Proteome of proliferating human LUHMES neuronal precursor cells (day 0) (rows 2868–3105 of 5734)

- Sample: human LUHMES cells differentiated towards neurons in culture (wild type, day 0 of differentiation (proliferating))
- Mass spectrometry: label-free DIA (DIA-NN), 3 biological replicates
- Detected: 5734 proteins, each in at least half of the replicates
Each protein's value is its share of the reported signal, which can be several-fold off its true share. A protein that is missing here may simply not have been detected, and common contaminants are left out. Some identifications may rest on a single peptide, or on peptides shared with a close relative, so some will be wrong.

gene	protein id	name	share (ppm)	found in
SCAMP1	O15126	Secretory carrier-associated membrane protein 1	39	3/3
GOLPH3	Q9H4A6	Golgi phosphoprotein 3	39	3/3
PUDP	Q08623	Pseudouridine-5'-phosphatase	39	3/3
NFU1	Q9UMS0	NFU1 iron-sulfur cluster scaffold homolog, mitochondrial	39	3/3
EIF4G3	O43432	Eukaryotic translation initiation factor 4 gamma 3	39	3/3
TIPRL	O75663	TIP41-like protein	39	3/3
POLR3F	Q9H1D9	DNA-directed RNA polymerase III subunit RPC6	39	3/3
ATL3	Q6DD88	Atlastin-3	39	3/3
CUTC	Q9NTM9	Copper homeostasis protein cutC homolog	39	3/3
IDH3G	P51553	Isocitrate dehydrogenase [NAD] subunit gamma, mitochondrial	39	3/3
ANKHD1	Q8IWZ3	Ankyrin repeat and KH domain-containing protein 1	39	3/3
SPC24	Q8NBT2	Kinetochore protein Spc24	39	3/3
SDCBP	O00560	Syntenin-1	38	3/3
COA3	Q9Y2R0	Cytochrome c oxidase assembly factor 3 homolog, mitochondrial	38	3/3
GBF1	Q92538	Golgi-specific brefeldin A-resistance guanine nucleotide exchange factor 1	38	3/3
EPHX1	P07099	Epoxide hydrolase 1	38	3/3
PDK1	Q15118	[Pyruvate dehydrogenase (acetyl-transferring)] kinase isozyme 1, mitochondrial	38	3/3
NDUFA11	Q86Y39	NADH dehydrogenase [ubiquinone] 1 alpha subcomplex subunit 11	38	3/3
PCLAF	Q15004	PCNA-associated factor	38	3/3
PUS3	Q9BZE2	tRNA pseudouridine(38/39) synthase	38	3/3
KLC2	Q9H0B6	Kinesin light chain 2	38	3/3
ARID1A	O14497	AT-rich interactive domain-containing protein 1A	38	3/3
PALLD	Q8WX93	Palladin	38	3/3
DHODH	Q02127	Dihydroorotate dehydrogenase (quinone), mitochondrial	38	3/3
ABI1	Q8IZP0	Abl interactor 1	38	3/3
CLPTM1	O96005	Putative lipid scramblase CLPTM1	38	3/3
DHX40	Q8IX18	Probable ATP-dependent RNA helicase DHX40	38	3/3
COX7B	P24311	Cytochrome c oxidase subunit 7B, mitochondrial	38	3/3
PRAF2	O60831	PRA1 family protein 2	38	3/3
CROCC	Q5TZA2	Rootletin	38	3/3
CORO2B	Q9UQ03	Coronin-2B	38	3/3
FBXO7	Q9Y3I1	F-box only protein 7	38	3/3
TBC1D13	Q9NVG8	TBC1 domain family member 13	38	3/3
IFITM3	Q01628	Interferon-induced transmembrane protein 3	38	3/3
WDR48	Q8TAF3	WD repeat-containing protein 48	38	3/3
NVL	O15381	Nuclear valosin-containing protein-like	38	3/3
RAMAC	Q9BTL3	RNA guanine-N7 methyltransferase activating subunit	38	3/3
ACAD9	Q9H845	Complex I assembly factor ACAD9, mitochondrial	38	3/3
SGTB	Q96EQ0	Small glutamine-rich tetratricopeptide repeat-containing protein beta	38	3/3
RAC3	P60763	Ras-related C3 botulinum toxin substrate 3	38	2/3
MXRA7	P84157	Matrix-remodeling-associated protein 7	38	3/3
POGZ	Q7Z3K3	Pogo transposable element with ZNF domain	38	3/3
DHX57	Q6P158	Putative ATP-dependent RNA helicase DHX57	38	3/3
TOLLIP	Q9H0E2	Toll-interacting protein	38	3/3
ZNF579	Q8NAF0	Zinc finger protein 579	38	3/3
SIRT1	Q96EB6	NAD-dependent protein deacetylase sirtuin-1	38	3/3
GCLC	P48506	Glutamate--cysteine ligase catalytic subunit	38	3/3
SCRN1	Q12765	Secernin-1	38	3/3
TFCP2	Q12800	Alpha-globin transcription factor CP2	38	3/3
ATG4B	Q9Y4P1	Cysteine protease ATG4B	38	3/3
COA6	Q5JTJ3	Cytochrome c oxidase assembly factor 6 homolog	38	3/3
PRRC1	Q96M27	Protein PRRC1	38	3/3
EXOC2	Q96KP1	Exocyst complex component 2	37	3/3
CCNK	O75909	Cyclin-K	37	3/3
ZYX	Q15942	Zyxin	37	3/3
BRD3	Q15059	Bromodomain-containing protein 3	37	3/3
ATP5IF1	Q9UII2	ATPase inhibitor, mitochondrial	37	3/3
LZTFL1	Q9NQ48	Leucine zipper transcription factor-like protein 1	37	3/3
NARS2	Q96I59	Asparaginyl-tRNA synthetase	37	3/3
TRAPPC1	Q9Y5R8	Trafficking protein particle complex subunit 1	37	3/3
SNX4	O95219	Sorting nexin-4	37	3/3
SIN3A	Q96ST3	Paired amphipathic helix protein Sin3a	37	3/3
TNPO2	O14787	Transportin-2	37	3/3
BUB1B	O60566	Mitotic checkpoint serine/threonine-protein kinase BUB1 beta	37	3/3
NDUFB5	O43674	NADH dehydrogenase [ubiquinone] 1 beta subcomplex subunit 5, mitochondrial	37	3/3
UBXN4	Q92575	UBX domain-containing protein 4	37	3/3
TXNL4A	P83876	Thioredoxin-like protein 4A	37	3/3
HDGFL3	Q9Y3E1	Hepatoma-derived growth factor-related protein 3	37	3/3
TOE1	Q96GM8	Target of EGR1 protein 1	37	3/3
C8orf33	Q9H7E9	UPF0488 protein C8orf33	37	3/3
MRPL10	Q7Z7H8	Large ribosomal subunit protein uL10m	37	3/3
GIPC1	O14908	PDZ domain-containing protein GIPC1	37	3/3
ACY1	Q03154	Aminoacylase-1	37	3/3
DDX28	Q9NUL7	Probable ATP-dependent RNA helicase DDX28	37	3/3
MT-ND2	P03891	NADH-ubiquinone oxidoreductase chain 2	37	3/3
ATP6V1C1	P21283	V-type proton ATPase subunit C 1	37	3/3
GNG4	P50150	Guanine nucleotide-binding protein G(I)/G(S)/G(O) subunit gamma-4	37	3/3
COMMD4	Q9H0A8	COMM domain-containing protein 4	37	3/3
EFHD2	Q96C19	EF-hand domain-containing protein D2	37	3/3
LCMT1	Q9UIC8	Leucine carboxyl methyltransferase 1	37	3/3
C12orf57	Q99622	Protein C10	37	3/3
LAMTOR2	Q9Y2Q5	Ragulator complex protein LAMTOR2	37	3/3
STAG2	Q8N3U4	Cohesin subunit SA-2	37	3/3
TDP2	O95551	Tyrosyl-DNA phosphodiesterase 2	37	3/3
WTAP	Q15007	Pre-mRNA-splicing regulator WTAP	36	3/3
PDE6D	O43924	Retinal rod rhodopsin-sensitive cGMP 3',5'-cyclic phosphodiesterase subunit delta	36	3/3
MAP1S	Q66K74	Microtubule-associated protein 1S	36	3/3
INTS10	Q9NVR2	Integrator complex subunit 10	36	3/3
SKIC3	Q6PGP7	Superkiller complex protein 3	36	3/3
TRMT5	Q32P41	tRNA (guanine(37)-N(1))-methyltransferase	36	3/3
DDX51	Q8N8A6	ATP-dependent RNA helicase DDX51	36	3/3
ZMYM2	Q9UBW7	Zinc finger MYM-type protein 2	36	3/3
PDRG1	Q9NUG6	p53 and DNA damage-regulated protein 1	36	3/3
DPM3	Q9P2X0	Dolichol-phosphate mannosyltransferase subunit 3	36	3/3
UBR5	O95071	E3 ubiquitin-protein ligase UBR5	36	3/3
DNAJC17	Q9NVM6	DnaJ homolog subfamily C member 17	36	3/3
OR4K3	Q96R72	Olfactory receptor 4K3	36	3/3
PIAS4	Q8N2W9	E3 SUMO-protein ligase PIAS4	36	3/3
SFXN3	Q9BWM7	Sideroflexin-3	36	3/3
RHOT1	Q8IXI2	Mitochondrial Rho GTPase 1	36	3/3
CDC40	O60508	Pre-mRNA-processing factor 17	36	3/3
HARS2	P49590	Histidine--tRNA ligase, mitochondrial	36	3/3
LTN1	O94822	E3 ubiquitin-protein ligase listerin	36	3/3
GALE	Q14376	UDP-glucose 4-epimerase	36	3/3
FHOD1	Q9Y613	FH1/FH2 domain-containing protein 1	36	3/3
ATAD2B	Q9ULI0	ATPase family AAA domain-containing protein 2B	36	3/3
SRPRA	P08240	Signal recognition particle receptor subunit alpha	36	3/3
MYO1C	O00159	Unconventional myosin-Ic	36	3/3
IVNS1ABP	Q9Y6Y0	Influenza virus NS1A-binding protein	36	3/3
PTCD1	O75127	Pentatricopeptide repeat-containing protein 1, mitochondrial	36	3/3
ABHD11	Q8NFV4	sn-1-specific diacylglycerol lipase ABHD11	36	3/3
PAK4	O96013	Serine/threonine-protein kinase PAK 4	36	3/3
PPP1R12A	O14974	Protein phosphatase 1 regulatory subunit 12A	36	3/3
AP1S1	P61966	AP-1 complex subunit sigma-1A	36	3/3
ORC2	Q13416	Origin recognition complex subunit 2	36	3/3
PAXX	Q9BUH6	Protein PAXX	36	3/3
KRI1	Q8N9T8	Protein KRI1 homolog	36	3/3
CACNA2D1	P54289	Voltage-dependent calcium channel subunit alpha-2/delta-1	36	3/3
CCDC51	Q96ER9	Mitochondrial potassium channel	36	3/3
GPX4	P36969	Phospholipid hydroperoxide glutathione peroxidase GPX4	36	3/3
NECAP2	Q9NVZ3	Adaptin ear-binding coat-associated protein 2	36	3/3
TLE3	Q04726	Transducin-like enhancer protein 3	36	3/3
ACYP1	P07311	Acylphosphatase-1	36	3/3
MEMO1	Q9Y316	Protein MEMO1	36	3/3
DIS3L2	Q8IYB7	DIS3-like exonuclease 2	36	3/3
TCF12	Q99081	Transcription factor 12	36	3/3
UBE2A	P49459	Ubiquitin-conjugating enzyme E2 A	36	3/3
SUMF2	Q8NBJ7	Inactive C-alpha-formylglycine-generating enzyme 2	36	3/3
MPZL1	O95297	Myelin protein zero-like protein 1	36	3/3
ALDH4A1	P30038	Delta-1-pyrroline-5-carboxylate dehydrogenase, mitochondrial	36	3/3
VPS28	Q9UK41	Vacuolar protein sorting-associated protein 28 homolog	36	3/3
CRBN	Q96SW2	Protein cereblon	36	3/3
RHOG	P84095	Rho-related GTP-binding protein RhoG	36	3/3
CDK5	Q00535	Cyclin-dependent kinase 5	35	3/3
ACTR10	Q9NZ32	Actin-related protein 10	35	3/3
KNTC1	P50748	Kinetochore-associated protein 1	35	3/3
BCL2L1	Q07817	Bcl-2-like protein 1	35	3/3
PUM2	Q8TB72	Pumilio homolog 2	35	3/3
VASP	P50552	Vasodilator-stimulated phosphoprotein	35	3/3
METTL3	Q86U44	N(6)-adenosine-methyltransferase catalytic subunit METTL3	35	3/3
WASHC5	Q12768	WASH complex subunit 5	35	3/3
THOC7	Q6I9Y2	THO complex subunit 7	35	3/3
WDFY1	Q8IWB7	WD repeat and FYVE domain-containing protein 1	35	3/3
STRIP1	Q5VSL9	Striatin-interacting protein 1	35	3/3
MYO18A	Q92614	Unconventional myosin-XVIIIa	35	3/3
ATP2B1	P20020	Plasma membrane calcium-transporting ATPase 1	35	3/3
DLGAP4	Q9Y2H0	Disks large-associated protein 4	35	3/3
FHL1	Q13642	Four and a half LIM domains protein 1	35	3/3
MINPP1	Q9UNW1	Multiple inositol polyphosphate phosphatase 1	35	3/3
FOXRED1	Q96CU9	FAD-dependent oxidoreductase domain-containing protein 1	35	3/3
HEXIM1	O94992	Protein HEXIM1	35	3/3
TUBB2A	Q13885	Tubulin beta-2A chain	35	2/3
MTA3	Q9BTC8	Metastasis-associated protein MTA3	35	3/3
EEFSEC	P57772	Selenocysteine-specific elongation factor	35	3/3
SLTM	Q9NWH9	SAFB-like transcription modulator	35	3/3
EPHB2	P29323	Ephrin type-B receptor 2	35	3/3
TASOR2	Q5VWN6	Protein TASOR 2	35	3/3
PHYHIP	Q92561	Phytanoyl-CoA hydroxylase-interacting protein	35	3/3
PHIP	Q8WWQ0	PH-interacting protein	35	3/3
ABCB10	Q9NRK6	ATP-binding cassette sub-family B member 10, mitochondrial	35	3/3
ALG1	Q9BT22	Chitobiosyldiphosphodolichol beta-mannosyltransferase	35	3/3
RPE	Q96AT9	Ribulose-phosphate 3-epimerase	35	3/3
LAMC1	P11047	Laminin subunit gamma-1	35	3/3
GNB4	Q9HAV0	Guanine nucleotide-binding protein subunit beta-4	35	3/3
ENO3	P13929	Beta-enolase	35	3/3
NFS1	Q9Y697	Cysteine desulfurase	35	3/3
GPM6B	Q13491	Neuronal membrane glycoprotein M6-b	35	3/3
GEMIN2	O14893	Gem-associated protein 2	35	3/3
TAX1BP3	O14907	Tax1-binding protein 3	35	3/3
ALG5	Q9Y673	Dolichyl-phosphate beta-glucosyltransferase	35	3/3
ACTR1B	P42025	Beta-centractin	35	3/3
SHPK	Q9UHJ6	Sedoheptulokinase	35	3/3
ACSF3	Q4G176	Malonate--CoA ligase ACSF3, mitochondrial	35	3/3
BUD23	O43709	18S rRNA (guanine-N(7))-methyltransferase	35	3/3
GNB1L	Q9BYB4	Guanine nucleotide-binding protein subunit beta-like protein 1	35	3/3
COMMD9	Q9P000	COMM domain-containing protein 9	35	3/3
WRAP53	Q9BUR4	Telomerase Cajal body protein 1	35	3/3
MGME1	Q9BQP7	Mitochondrial genome maintenance exonuclease 1	35	3/3
TNKS1BP1	Q9C0C2	182 kDa tankyrase-1-binding protein	35	3/3
ZNF320	A2RRD8	Zinc finger protein 320	35	3/3
CORO7	P57737	Coronin-7	35	3/3
RABIF	P47224	Guanine nucleotide exchange factor MSS4	35	2/3
CHAF1A	Q13111	Chromatin assembly factor 1 subunit A	35	3/3
MTARC1	Q5VT66	Mitochondrial amidoxime-reducing component 1	35	3/3
EHMT2	Q96KQ7	Histone-lysine N-methyltransferase EHMT2	35	3/3
PNKD	Q8N490	Probable thioesterase PNKD	34	3/3
MMUT	P22033	Methylmalonyl-CoA mutase, mitochondrial	34	3/3
DNA2	P51530	DNA replication ATP-dependent helicase/nuclease DNA2	34	3/3
GPKOW	Q92917	G-patch domain and KOW motifs-containing protein	34	3/3
POLR3C	Q9BUI4	DNA-directed RNA polymerase III subunit RPC3	34	3/3
MFSD10	Q14728	Major facilitator superfamily domain-containing protein 10	34	3/3
FAHD2A	Q96GK7	Oxaloacetate tautomerase FAHD2A, mitochondrial	34	3/3
PIAS1	O75925	E3 SUMO-protein ligase PIAS1	34	3/3
CERS2	Q96G23	Ceramide synthase 2	34	3/3
FNBP4	Q8N3X1	Formin-binding protein 4	34	3/3
RFT1	Q96AA3	Man(5)GlcNAc(2)-PP-dolichol translocation protein RFT1	34	3/3
SUGP1	Q8IWZ8	SURP and G-patch domain-containing protein 1	34	3/3
CUSTOS	Q96C57	Protein CUSTOS	34	3/3
PDPR	Q8NCN5	Pyruvate dehydrogenase phosphatase regulatory subunit, mitochondrial	34	3/3
RPP25L	Q8N5L8	Ribonuclease P protein subunit p25-like protein	34	3/3
SDF2L1	Q9HCN8	Stromal cell-derived factor 2-like protein 1	34	3/3
BOD1	Q96IK1	Biorientation of chromosomes in cell division protein 1	34	3/3
C5orf22	Q49AR2	UPF0489 protein C5orf22	34	3/3
CHRAC1	Q9NRG0	Chromatin accessibility complex protein 1	34	3/3
LAMTOR1	Q6IAA8	Ragulator complex protein LAMTOR1	34	3/3
PRKAA1	Q13131	5'-AMP-activated protein kinase catalytic subunit alpha-1	34	3/3
PRPS2	P11908	Ribose-phosphate pyrophosphokinase 2	34	3/3
TIMM22	Q9Y584	Mitochondrial import inner membrane translocase subunit Tim22	34	3/3
NADK2	Q4G0N4	NAD kinase 2, mitochondrial	34	3/3
NME2P1	O60361	Putative nucleoside diphosphate kinase	34	3/3
FAR1	Q8WVX9	Fatty acyl-CoA reductase 1	34	3/3
EEF2K	O00418	Eukaryotic elongation factor 2 kinase	34	3/3
MVK	Q03426	Mevalonate kinase	34	3/3
DDRGK1	Q96HY6	DDRGK domain-containing protein 1	34	3/3
P3H3	Q8IVL6	Prolyl 3-hydroxylase 3	34	3/3
MEA1	Q16626	Male-enhanced antigen 1	34	3/3
MRPS33	Q9Y291	Small ribosomal subunit protein mS33	34	3/3
C8orf82	Q6P1X6	UPF0598 protein C8orf82	34	3/3
METTL16	Q86W50	RNA N(6)-adenosine-methyltransferase METTL16	34	3/3
RAB3GAP2	Q9H2M9	Rab3 GTPase-activating protein non-catalytic subunit	34	3/3
PDCD2	Q16342	Programmed cell death protein 2	34	3/3
GOSR2	O14653	Golgi SNAP receptor complex member 2	34	3/3
RBBP9	O75884	Serine hydrolase RBBP9	34	3/3
HLTF	Q14527	Helicase-like transcription factor	34	3/3
IQGAP2	Q13576	Ras GTPase-activating-like protein IQGAP2	34	3/3
DIDO1	Q9BTC0	Death-inducer obliterator 1	34	3/3
ROCK2	O75116	Rho-associated protein kinase 2	34	3/3
TNKS	O95271	Poly [ADP-ribose] polymerase tankyrase-1	34	3/3
EFNB1	P98172	Ephrin-B1	34	3/3
GPN1	Q9HCN4	GPN-loop GTPase 1	34	3/3
MED16	Q9Y2X0	Mediator of RNA polymerase II transcription subunit 16	34	3/3
SORT1	Q99523	Sortilin	34	3/3
MPG	P29372	DNA-3-methyladenine glycosylase	34	3/3
ECSIT	Q9BQ95	Evolutionarily conserved signaling intermediate in Toll pathway, mitochondrial	34	3/3
OXCT1	P55809	Succinyl-CoA:3-ketoacid coenzyme A transferase 1, mitochondrial	34	3/3
H2BC26	Q8N257	Histone H2B type 3-B	34	3/3
CDKN2AIP	Q9NXV6	CDKN2A-interacting protein	34	3/3
USP48	Q86UV5	Ubiquitin carboxyl-terminal hydrolase 48	34	3/3